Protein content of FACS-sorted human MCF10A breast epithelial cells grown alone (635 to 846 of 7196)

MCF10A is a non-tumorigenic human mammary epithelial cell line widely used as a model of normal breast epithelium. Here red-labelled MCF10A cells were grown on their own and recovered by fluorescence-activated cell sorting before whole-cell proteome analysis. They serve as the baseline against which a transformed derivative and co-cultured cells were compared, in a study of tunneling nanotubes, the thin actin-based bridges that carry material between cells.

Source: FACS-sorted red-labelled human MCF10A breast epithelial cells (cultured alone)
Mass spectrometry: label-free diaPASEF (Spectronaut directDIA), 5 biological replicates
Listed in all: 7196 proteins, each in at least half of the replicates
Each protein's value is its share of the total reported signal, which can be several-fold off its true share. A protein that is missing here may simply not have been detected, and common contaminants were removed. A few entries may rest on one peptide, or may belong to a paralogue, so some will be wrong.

| rank | symbol | protein | abundance (%) |
| --- | --- | --- | --- |
| 635 | CARS1 | Cysteine--tRNA ligase, cytoplasmic | 0.03 |
| 636 | ZMPSTE24 | CAAX prenyl protease 1 homolog | 0.03 |
| 637 | EIF4B | Eukaryotic translation initiation factor 4B | 0.03 |
| 638 | GLOD4 | Glyoxalase domain-containing protein 4 | 0.03 |
| 639 | RCC2 | Protein RCC2 | 0.03 |
| 640 | GSR | Glutathione reductase, mitochondrial | 0.03 |
| 641 | G3BP1 | Ras GTPase-activating protein-binding protein 1 | 0.03 |
| 642 | ARPC5 | Actin-related protein 2/3 complex subunit 5 | 0.03 |
| 643 | PNP | Purine nucleoside phosphorylase | 0.03 |
| 644 | ARPC1B | Actin-related protein 2/3 complex subunit 1B | 0.03 |
| 645 | BTF3 | Transcription factor BTF3 | 0.03 |
| 646 | ME2 | NAD-dependent malic enzyme, mitochondrial | 0.03 |
| 647 | RPS12 | Small ribosomal subunit protein eS12 | 0.03 |
| 648 | SUGT1 | Protein SGT1 homolog | 0.03 |
| 649 | GTF2I | General transcription factor II-I | 0.03 |
| 650 | EIF3L | Eukaryotic translation initiation factor 3 subunit L | 0.03 |
| 651 | PSMC2 | 26S proteasome regulatory subunit 7 | 0.03 |
| 652 | SEC31A | Protein transport protein Sec31A | 0.03 |
| 653 | YWHAH | 14-3-3 protein eta | 0.03 |
| 654 | PSMB4 | Proteasome subunit beta type-4 | 0.029 |
| 655 | NUP93 | Nuclear pore complex protein Nup93 | 0.029 |
| 656 | BAZ1A | Bromodomain adjacent to zinc finger domain protein 1A | 0.029 |
| 657 | PSME2 | Proteasome activator complex subunit 2 | 0.029 |
| 658 | VAT1 | Synaptic vesicle membrane protein VAT-1 homolog | 0.029 |
| 659 | RTCB | RNA-splicing ligase RtcB homolog | 0.029 |
| 660 | ASPH | Aspartyl/asparaginyl beta-hydroxylase | 0.029 |
| 661 | WDR77 | Methylosome protein WDR77 | 0.029 |
| 662 | WDR11 | WD repeat-containing protein 11 | 0.029 |
| 663 | XPO1 | Exportin-1 | 0.029 |
| 664 | MTCH2 | Mitochondrial carrier homolog 2 | 0.029 |
| 665 | ARPC2 | Actin-related protein 2/3 complex subunit 2 | 0.029 |
| 666 | SNRPE | Small nuclear ribonucleoprotein E | 0.029 |
| 667 | LUC7L2 | Putative RNA-binding protein Luc7-like 2 | 0.029 |
| 668 | NASP | Nuclear autoantigenic sperm protein | 0.029 |
| 669 | SDHB | Succinate dehydrogenase [ubiquinone] iron-sulfur subunit, mitochondrial | 0.029 |
| 670 | POLD1 | DNA polymerase delta catalytic subunit | 0.029 |
| 671 | MAOA | Amine oxidase [flavin-containing] A | 0.029 |
| 672 | ATG9A | Autophagy-related protein 9A | 0.029 |
| 673 | UCHL5 | Ubiquitin carboxyl-terminal hydrolase isozyme L5 | 0.029 |
| 674 | SFXN1 | Sideroflexin-1 | 0.029 |
| 675 | PPIF | Peptidyl-prolyl cis-trans isomerase F, mitochondrial | 0.029 |
| 676 | PSMB3 | Proteasome subunit beta type-3 | 0.029 |
| 677 | BLVRA | Biliverdin reductase A | 0.028 |
| 678 | EIF3C | Eukaryotic translation initiation factor 3 subunit C | 0.028 |
| 679 | SCP2 | Sterol carrier protein 2 | 0.028 |
| 680 | NAT10 | RNA cytidine acetyltransferase | 0.028 |
| 681 | EIF4E | Eukaryotic translation initiation factor 4E | 0.028 |
| 682 | EIF2S2 | Eukaryotic translation initiation factor 2 subunit 2 | 0.028 |
| 683 | IDE | Insulin-degrading enzyme | 0.028 |
| 684 | UBE2I | SUMO-conjugating enzyme UBC9 | 0.028 |
| 685 | PPA1 | Inorganic pyrophosphatase | 0.028 |
| 686 | DDX17 | Probable ATP-dependent RNA helicase DDX17 | 0.028 |
| 687 | GLO1 | Lactoylglutathione lyase | 0.028 |
| 688 | ALDH9A1 | 4-trimethylaminobutyraldehyde dehydrogenase | 0.028 |
| 689 | RAB10 | Ras-related protein Rab-10 | 0.028 |
| 690 | GPD2 | Glycerol-3-phosphate dehydrogenase, mitochondrial | 0.028 |
| 691 | DEK | Protein DEK | 0.028 |
| 692 | ITGA3 | Integrin alpha-3 | 0.028 |
| 693 | MCM7 | DNA replication licensing factor MCM7 | 0.028 |
| 694 | TRIM29 | Tripartite motif-containing protein 29 | 0.028 |
| 695 | CYCS | Cytochrome c | 0.027 |
| 696 | PLS3 | Plastin-3 | 0.027 |
| 697 | TXNL1 | Thioredoxin-like protein 1 | 0.027 |
| 698 | AFG3L2 | Mitochondrial inner membrane m-AAA protease component AFG3L2 | 0.027 |
| 699 | BCL2L15 | Bcl-2-like protein 15 | 0.027 |
| 700 | KIF5B | Kinesin-1 heavy chain | 0.027 |
| 701 | DNAJA2 | DnaJ homolog subfamily A member 2 | 0.027 |
| 702 | AHNAK2 | Protein AHNAK2 | 0.027 |
| 703 | PGAM5 | Serine/threonine-protein phosphatase PGAM5, mitochondrial | 0.027 |
| 704 | BUB3 | Mitotic checkpoint protein BUB3 | 0.027 |
| 705 | ARL8B | ADP-ribosylation factor-like protein 8B | 0.027 |
| 706 | MARS1 | Methionine--tRNA ligase, cytoplasmic | 0.027 |
| 707 | PFKM | ATP-dependent 6-phosphofructokinase, muscle type | 0.027 |
| 708 | CD44 | CD44 antigen | 0.027 |
| 709 | IPO4 | Importin-4 | 0.027 |
| 710 | SUCLG2 | Succinate--CoA ligase [GDP-forming] subunit beta, mitochondrial | 0.027 |
| 711 | QARS1 | Glutamine--tRNA ligase | 0.027 |
| 712 | CDC37 | Hsp90 co-chaperone Cdc37 | 0.027 |
| 713 | EIF5 | Eukaryotic translation initiation factor 5 | 0.027 |
| 714 | TTLL12 | Tubulin--tyrosine ligase-like protein 12 | 0.027 |
| 715 | PPP2R1B | Serine/threonine-protein phosphatase 2A 65 kDa regulatory subunit A beta isoform | 0.027 |
| 716 | SUPT16H | FACT complex subunit SPT16 | 0.027 |
| 717 | CPNE1 | Copine-1 | 0.027 |
| 718 | TARDBP | TAR DNA-binding protein 43 | 0.027 |
| 719 | LMAN1 | Protein ERGIC-53 | 0.026 |
| 720 | EPPK1 | Epiplakin | 0.026 |
| 721 | CYC1 | Cytochrome c1, heme protein, mitochondrial | 0.026 |
| 722 | SLC25A11 | Mitochondrial 2-oxoglutarate/malate carrier protein | 0.026 |
| 723 | AP1M2 | AP-1 complex subunit mu-2 | 0.026 |
| 724 | VWA8 | von Willebrand factor A domain-containing protein 8 | 0.026 |
| 725 | ERP44 | Endoplasmic reticulum resident protein 44 | 0.026 |
| 726 | TCERG1 | Transcription elongation regulator 1 | 0.026 |
| 727 | ME1 | NADP-dependent malic enzyme | 0.026 |
| 728 | GHITM | Growth hormone-inducible transmembrane protein | 0.026 |
| 729 | ATP6V1A | V-type proton ATPase catalytic subunit A | 0.026 |
| 730 | CAST | Calpastatin | 0.026 |
| 731 | RPS15 | Small ribosomal subunit protein uS19 | 0.026 |
| 732 | TRMT10C | tRNA methyltransferase 10 homolog C | 0.026 |
| 733 | ANXA8 | Annexin A8 | 0.026 |
| 734 | TOMM40 | Mitochondrial import receptor subunit TOM40 homolog | 0.026 |
| 735 | SEC61B | Protein transport protein Sec61 subunit beta | 0.026 |
| 736 | ANXA4 | Annexin A4 | 0.026 |
| 737 | TCOF1 | Treacle protein | 0.025 |
| 738 | AIMP1 | Aminoacyl tRNA synthase complex-interacting multifunctional protein 1 | 0.025 |
| 739 | EIF3J | Eukaryotic translation initiation factor 3 subunit J | 0.025 |
| 740 | STRAP | Serine-threonine kinase receptor-associated protein | 0.025 |
| 741 | NIBAN2 | Protein Niban 2 | 0.025 |
| 742 | ALDH3A1 | Aldehyde dehydrogenase, dimeric NADP-preferring | 0.025 |
| 743 | SRRM2 | Serine/arginine repetitive matrix protein 2 | 0.025 |
| 744 | ATP5PD | ATP synthase peripheral stalk subunit d, mitochondrial | 0.025 |
| 745 | ARPC3 | Actin-related protein 2/3 complex subunit 3 | 0.025 |
| 746 | PSMD7 | 26S proteasome non-ATPase regulatory subunit 7 | 0.025 |
| 747 | PSMD8 | 26S proteasome non-ATPase regulatory subunit 8 | 0.025 |
| 748 | CPSF6 | Cleavage and polyadenylation specificity factor subunit 6 | 0.025 |
| 749 | MVP | Major vault protein | 0.025 |
| 750 | PPP2CB | Serine/threonine-protein phosphatase 2A catalytic subunit beta isoform | 0.025 |
| 751 | AKR1C2 | Aldo-keto reductase family 1 member C2 | 0.025 |
| 752 | ALDH1B1 | Aldehyde dehydrogenase X, mitochondrial | 0.025 |
| 753 | ACTA2 | Actin, aortic smooth muscle | 0.025 |
| 754 | HDAC2 | Histone deacetylase 2 | 0.025 |
| 755 | CNN2 | Calponin-2 | 0.025 |
| 756 | DTYMK | Thymidylate kinase | 0.025 |
| 757 | SEPTIN7 | Septin-7 | 0.025 |
| 758 | IPO7 | Importin-7 | 0.024 |
| 759 | PRPF8 | Pre-mRNA-processing-splicing factor 8 | 0.024 |
| 760 | USP5 | Ubiquitin carboxyl-terminal hydrolase 5 | 0.024 |
| 761 | SUMO3 | Small ubiquitin-related modifier 3 | 0.024 |
| 762 | NOP58 | Nucleolar protein 58 | 0.024 |
| 763 | SORD | Sorbitol dehydrogenase | 0.024 |
| 764 | NNT | NAD(P) transhydrogenase, mitochondrial | 0.024 |
| 765 | PSMD6 | 26S proteasome non-ATPase regulatory subunit 6 | 0.024 |
| 766 | RECQL | ATP-dependent DNA helicase Q1 | 0.024 |
| 767 | NPEPPS | Puromycin-sensitive aminopeptidase | 0.024 |
| 768 | VPS35 | Vacuolar protein sorting-associated protein 35 | 0.024 |
| 769 | GRSF1 | G-rich sequence factor 1 | 0.024 |
| 770 | PSMD12 | 26S proteasome non-ATPase regulatory subunit 12 | 0.024 |
| 771 | HDLBP | Vigilin | 0.024 |
| 772 | VAPB | Vesicle-associated membrane protein-associated protein B/C | 0.024 |
| 773 | PPP1CA | Serine/threonine-protein phosphatase PP1-alpha catalytic subunit | 0.024 |
| 774 | MYL6B | Myosin light chain 6B | 0.024 |
| 775 | NSFL1C | NSFL1 cofactor p47 | 0.024 |
| 776 | CAD | Multifunctional protein CAD | 0.024 |
| 777 | ADAR | Double-stranded RNA-specific adenosine deaminase | 0.024 |
| 778 | RAB14 | Ras-related protein Rab-14 | 0.024 |
| 779 | BPNT1 | 3'(2'),5'-bisphosphate nucleotidase 1 | 0.024 |
| 780 | LAMP1 | Lysosome-associated membrane glycoprotein 1 | 0.024 |
| 781 | LANCL2 | LanC-like protein 2 | 0.024 |
| 782 | PCNP | PEST proteolytic signal-containing nuclear protein | 0.024 |
| 783 | EIF3D | Eukaryotic translation initiation factor 3 subunit D | 0.023 |
| 784 | PDAP1 | 28 kDa heat- and acid-stable phosphoprotein | 0.023 |
| 785 | AP2M1 | AP-2 complex subunit mu | 0.023 |
| 786 | SF3A1 | Splicing factor 3A subunit 1 | 0.023 |
| 787 | STOM | Stomatin | 0.023 |
| 788 | VPS29 | Vacuolar protein sorting-associated protein 29 | 0.023 |
| 789 | RTN3 | Reticulon-3 | 0.023 |
| 790 | SRSF9 | Serine/arginine-rich splicing factor 9 | 0.023 |
| 791 | PDCD11 | Protein RRP5 homolog | 0.023 |
| 792 | PNPT1 | Polyribonucleotide nucleotidyltransferase 1, mitochondrial | 0.023 |
| 793 | UGGT1 | UDP-glucose:glycoprotein glucosyltransferase 1 | 0.023 |
| 794 | MRTO4 | mRNA turnover protein 4 homolog | 0.023 |
| 795 | MCTS1 | Malignant T-cell-amplified sequence 1 | 0.023 |
| 796 | MRPS26 | Small ribosomal subunit protein mS26 | 0.023 |
| 797 | ARL6IP5 | PRA1 family protein 3 | 0.023 |
| 798 | FEN1 | Flap endonuclease 1 | 0.023 |
| 799 | ATP5MJ | ATP synthase F(0) complex subunit j, mitochondrial | 0.023 |
| 800 | EIF3I | Eukaryotic translation initiation factor 3 subunit I | 0.023 |
| 801 | PCYOX1 | Prenylcysteine oxidase 1 | 0.023 |
| 802 | TLN1 | Talin-1 | 0.023 |
| 803 | FUBP3 | Far upstream element-binding protein 3 | 0.023 |
| 804 | CAV1 | Caveolin-1 | 0.023 |
| 805 | DKC1 | H/ACA ribonucleoprotein complex subunit DKC1 | 0.023 |
| 806 | MRPL37 | Large ribosomal subunit protein mL37 | 0.023 |
| 807 | TOMM70 | Mitochondrial import receptor subunit TOM70 | 0.023 |
| 808 | ARPC1A | Actin-related protein 2/3 complex subunit 1A | 0.023 |
| 809 | MRPL45 | Large ribosomal subunit protein mL45 | 0.023 |
| 810 | ENAH | Protein enabled homolog | 0.023 |
| 811 | BCLAF1 | Bcl-2-associated transcription factor 1 | 0.023 |
| 812 | RO60 | RNA-binding protein RO60 | 0.023 |
| 813 | RPL36AL | Ribosomal protein eL42-like | 0.023 |
| 814 | MCCC1 | Methylcrotonoyl-CoA carboxylase subunit alpha, mitochondrial | 0.023 |
| 815 | UQCRQ | Cytochrome b-c1 complex subunit 8 | 0.022 |
| 816 | LANCL1 | Glutathione S-transferase LANCL1 | 0.022 |
| 817 | DAP3 | Small ribosomal subunit protein mS29 | 0.022 |
| 818 | DDX46 | Probable ATP-dependent RNA helicase DDX46 | 0.022 |
| 819 | WRNIP1 | ATPase WRNIP1 | 0.022 |
| 820 | PPID | Peptidyl-prolyl cis-trans isomerase D | 0.022 |
| 821 | ACAD9 | Complex I assembly factor ACAD9, mitochondrial | 0.022 |
| 822 | DNAJB1 | DnaJ homolog subfamily B member 1 | 0.022 |
| 823 | TMA7 | Translation machinery-associated protein 7 | 0.022 |
| 824 | DNM1L | Dynamin-1-like protein | 0.022 |
| 825 | NDUFA10 | NADH dehydrogenase [ubiquinone] 1 alpha subcomplex subunit 10, mitochondrial | 0.022 |
| 826 | NCLN | BOS complex subunit NCLN | 0.022 |
| 827 | CYP4F2 | Cytochrome P450 4F2 | 0.022 |
| 828 | SNRPGP15/SNRPG | Putative small nuclear ribonucleoprotein G-like protein 15 | 0.022 |
| 829 | UBE2N | Ubiquitin-conjugating enzyme E2 N | 0.022 |
| 830 | CAPN1 | Calpain-1 catalytic subunit | 0.022 |
| 831 | UQCRB | Cytochrome b-c1 complex subunit 7 | 0.022 |
| 832 | SUCLA2 | Succinate--CoA ligase [ADP-forming] subunit beta, mitochondrial | 0.022 |
| 833 | COPG1 | Coatomer subunit gamma-1 | 0.022 |
| 834 | MTHFD1L | Monofunctional C1-tetrahydrofolate synthase, mitochondrial | 0.022 |
| 835 | RRBP1 | Ribosome-binding protein 1 | 0.022 |
| 836 | TMCO1 | Calcium load-activated calcium channel | 0.022 |
| 837 | CTSC | Dipeptidyl peptidase 1 | 0.022 |
| 838 | PMPCB | Mitochondrial-processing peptidase subunit beta | 0.022 |
| 839 | UAP1 | UDP-N-acetylhexosamine pyrophosphorylase | 0.022 |
| 840 | TFG | Protein TFG | 0.022 |
| 841 | TPR | Nucleoprotein TPR | 0.022 |
| 842 | SLC25A13 | Electrogenic aspartate/glutamate antiporter SLC25A13, mitochondrial | 0.022 |
| 843 | RBM25 | RNA-binding protein 25 | 0.022 |
| 844 | SCO1 | Protein SCO1 homolog, mitochondrial | 0.022 |
| 845 | SMS | Spermine synthase | 0.022 |
| 846 | NFIB | Nuclear factor 1 B-type | 0.022 |